## Oryza sativa Respiratory burst oxidase protein D, putative, expressed (LOC_Os11g33120)

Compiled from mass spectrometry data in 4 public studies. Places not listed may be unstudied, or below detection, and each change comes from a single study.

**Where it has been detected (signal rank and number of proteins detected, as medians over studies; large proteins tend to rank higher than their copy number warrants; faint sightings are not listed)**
  leaf (Oryza sativa with Magnaporthe oryzae) — #670 of 2300 (1 study)
  leaf — #3200 of 7500 (3 studies, 1200 to 4500)
  seed — #3100 of 6000 (1 study)

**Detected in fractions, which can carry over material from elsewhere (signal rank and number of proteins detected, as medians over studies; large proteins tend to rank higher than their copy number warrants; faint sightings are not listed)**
  leaf, plasma membrane — #340 of 2000 (1 study)
  etiolated seedling, plasma membrane — #400 of 1500 (1 study)